Title: Sulfate adenylyltransferase (LOC100805275) in Glycine max [I1LWX5]

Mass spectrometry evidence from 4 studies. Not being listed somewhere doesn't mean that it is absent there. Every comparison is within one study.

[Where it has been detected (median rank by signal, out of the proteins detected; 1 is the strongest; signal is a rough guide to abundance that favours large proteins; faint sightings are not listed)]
- leaf [rank 1400 of 4500 (2 studies, 1200 to 1500)]
- alternative protein food [rank 2400 of 4300 (1 study)]
- root [rank 3500 of 5500 (1 study)]

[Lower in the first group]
- flooding (2 days) vs non-flooded, in mutant line, in roots including hypocotyl of 4-day-old soybean seedlings, flooding-tolerant mutant line: 1.7× (n=3)